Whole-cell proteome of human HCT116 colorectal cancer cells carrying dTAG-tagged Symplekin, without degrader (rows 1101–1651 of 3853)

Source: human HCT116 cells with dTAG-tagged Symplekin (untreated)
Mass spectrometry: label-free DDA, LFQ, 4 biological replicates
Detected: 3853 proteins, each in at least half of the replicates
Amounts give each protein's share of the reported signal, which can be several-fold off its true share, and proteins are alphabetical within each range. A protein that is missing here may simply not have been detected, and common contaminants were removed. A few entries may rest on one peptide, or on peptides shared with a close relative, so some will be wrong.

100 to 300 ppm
ABCF1
ABHD14B
ACAD9
ACADM
ACBD3
ACO2
ACOT9
ACSL3
ADISSP
ADSS2
AGK
AGPS
AIMP2
AK4
ALDH7A1
ALDH9A1
ANXA4
AP1B1
AP1M1
AP2M1
AP3D1
API5
ARF6
ARFIP1
ARHGAP1
ARHGAP18
ARPC1B
ARPC5
ARPP19
ASF1B
ASMTL
ASNS
ASPH
ATP2B1
ATP5MF
ATP6V1A
BAG6
BAIAP2L1
BLVRA
BRI3BP
BUD23
BYSL
C11orf98
CAPZA2
CASP7
CAV2
CBFB
CCAR2
CCDC47
CCDC6
CDC27
CDCP1
CDK2
CFAP20
CFL2
CHCHD4
CHERP
CHMP2A
CHMP2B
CHMP4B
CHST14
CIRBP
CISD1
CKS2
CLIC4
CLINT1
CLPP
CLPTM1
CLTB
CLUH
CNBP
CNOT1
CNPY2
COPS3
COPS4
COPS5
COPS6
COPZ1
CORO1B
CORO1C
COX17
COX20
COX6A1
COX6B1
CPNE1
CRK
CSNK2A2
CSRP1
CTNND1
CTR9
CTSA
CTSZ
CUTA
CYFIP1/CYFIP2
CZIB
DBN1
DCBLD2
DCTN2
DDRGK1
DDX18
DDX24
DDX39A
DDX47
DEK
DFFA
DHFR
DHRS7
DHX30
DIS3
DNAAF5
DNM1L
DNM2
DNMT1
DNPH1
DPM3
DR1
DRAP1
DTD1
DYNC1I2
DYNC1LI1
DYNLL2
DYNLRB1
EBP
ECHS1
ECPAS
EDF1
EFHD2
EHD2
EHD4
EIF1AD
EIF4A2
EIF4G2
ELAC2
ERLIN1
ERO1A
ERP44
ESYT1
EXOSC7
F11R
F3
FAM162A
FAM98B
FBL
FBXO2
FDXR
FLII
FLNC
FRYL
GAA
GABARAPL2
GCSH
GFM1
GGCT
GMPR2
GNAS
GNG12
GNL2
GOLGA6A/GOLGA6D/GOLGA6B/…
GOLGB1
GORASP2
GPS1
GRWD1
GSS
GTF2F1
GTF2I
GTSF1
H1-10
HCFC1
HDAC2
HEXB
HEXIM1
HINT2
HMGCS1
HMOX1
HMOX2
HNRNPR
HPCAL1/HPCA
HSD17B12
HSD17B4
HSDL2
HSP90AB4P
IDE
IDH1
IGF2BP2
IGF2BP3
IK
ILKAP
IMPA1
IPO9
IST1
ITPRID2
JMJD6
KIFBP
KLC1
KPNA3
KRT19
KTN1
LACTB2
LAMP2
LAMTOR5
LARS1
LCLAT1
LETM1
LGALS3BP
LRPAP1
LRRC47
LRRC8C
LRRFIP1
LRWD1
LSM2
LSM4
LSM8
LUC7L3
LYPLA1
M0QYT0 – RRM domain-containing protein
M6PR
MAD1L1
MAP2K3
MAPK1
MARCKS
MARCKSL1
MAT2B
MBNL1
MBOAT7
MCFD2
MCMBP
MCTS1/MCTS2
ME2
MESD
MID1
MIX23
MLEC
MRPL11
MRPL14
MRPL2
MRPL4
MRPL49
MRPS22
MRPS23
MRPS27
MRPS7
MRPS9
MRTO4
MSH2
MSH6
MTA2
MTDH
MTREX
MTX1
MYH10
MYOF
NAE1
NANS
NAT10
NAXE
NCAPD2
NCBP1
NCLN
NDUFA10
NDUFA13
NDUFA8
NDUFA9
NDUFB10
NDUFB9
NDUFS2
NDUFS3
NDUFS4
NDUFS6
NDUFV2
NF2
NHLRC2
NIBAN2
NIPSNAP2
NLRP2
NMD3
NOA1
NOC2L
NOC3L
NOMO2/NOMO3
NOSIP
NPLOC4
NSF
NSUN2
NT5DC1
NUCB1
NUCKS1
NUDCD1
NUFIP2
NUP133
NUP37
NUP98
NXN
OGA
OGDH
OGFR
OSTC
OXA1L
PAPOLA
PDCD10
PDHA1
PDHB
PDLIM7
PELO
PES1
PFAS
PHF5A
PIN1
PIP4K2C
PLCB3
PLOD1
PLRG1
PLS3
PMM2
PMPCB
PNN
POLDIP2
POLR2E
PPA2
PPAT
PPCS
PPIF
PPIL1
PPME1
PPP1R14B
PPP1R8
PPP2R2A/PPP2R2D
PPP3CA
PPP4C
PPP5C
PPP6C
PPP6R3
PREP
PRPF3
PRPF40A
PRPF6
PRPS2
PSIP1
PSME2
PSMF1
PTGES2
PTPA
PTPN1
PTPN11
PTRH2
RAB11FIP1
RAB18
RAB21
RAB8A
RAD23A
RALA
RANBP2
RAVER1
RBM17
RBM39
RBP1
REEP6
RER1
RFC2
RFC5
RHEB
RHOG
RO60
ROCK1
RPGRIP1
RRP1B
RRP9
SART3
SBDS
SCD
SCO1
SCP2
SDHA
SEC11A
SEC13
SEC22B
SEC23A
SEC23IP
SEC61G
SEC63
SERPINB1
SERPINB5
SERPINB6
SERPINB9
SF3A2
SF3A3
SF3B4
SF3B5
SFXN3
SLC25A1
SLC25A24
SLC29A1
SMARCC1
SMARCD2
SMCHD1
SMNDC1
SMU1
SNRPA1
SNX2
SPAG9
SPCS1
SPCS3
SPIN1
SPTLC1
SQSTM1
SRI
SRPK1
SRPRA
SRSF11
SRSF9
SSR1
STAU1
STK39
STT3B
STX12
SUCLA2
SUCLG1
SUMO1
SUPT5H
SYPL1
TBCB
TCEA1
TCOF1
TELO2
TERF2IP
THG1L
THUMPD1
TIAL1
TIMELESS
TK1
TMEM109
TMEM70
TMOD3
TOMM34
TOR1AIP1
TPP1
TPR
TRIM72
TRIR
TRMT10C
TSFM
TSG101
TSNAX
TSR1
UBAP2
UBE2C
UBE2H
UBE2T
UBE2V2
UBE2Z
UBL5
UBR4
UBTF
UBXN1
UCHL5
UFD1
UFL1
UFM1
UGDH
UHRF1
UMPS
UNC45A
UQCRB
UQCRH
UQCRQ
USO1
USP10
VAPB
VAT1
VMP1
VPS25
VPS26A
VPS29
VPS4A
VPS4B
VTA1
WDR18
WDR82
XPNPEP1
XPO5
YKT6
ZC3H15
ZNRD2
ZYX

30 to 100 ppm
ACOX1
ADK
AHCYL1/AHCYL2
ALDH3A2
AP3S1
ARL1
ATG3
ATP6V1C1
BID
CAB39
CAT
COLGALT1
CUL3
DBNL
DDX23
ELP1
ENSA
EPPK1
GBE1
HADH
HDHD5
HGS
HMBS
IARS2
IDH2
ISOC1
KIF2C
MAP2K1
MAP2K2
METAP1
METTL16
MGST1
MRPL57
MRPS6
NCEH1
NDUFB1
NDUFB3
NDUFC2
NUCB2
PAIP1
PAIP2
PAPSS1
PCNP
PDXK
PGM2
PNPO
POLR1C
POP1
PSMD5
PSMD9
PUM1
RABGGTA
RAC2
RBMX/RBMXL1
SCRIB
SNX9
SPCS2
STAT1
STK24
SUMF2
TIMM50
TMA16
TMED4
TNPO3
TUBG1/TUBG2
UBA6
VPS28
YTHDF3